Title: Carboxypeptidase (CG7647), Drosophila melanogaster

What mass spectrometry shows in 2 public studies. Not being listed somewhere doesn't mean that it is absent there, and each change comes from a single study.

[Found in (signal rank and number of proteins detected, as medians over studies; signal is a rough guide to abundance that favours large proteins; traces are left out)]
- prepupa — #1700 of 6900 (1 study)
- larva — #2800 of 5100 (2 studies, 2700 to 2900)

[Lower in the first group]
- whole third instar Drosophila melanogaster larvae | POLγ exonuclease-deficient mtDNA mutator vs tamas wild-type control | 2.2x (n=4)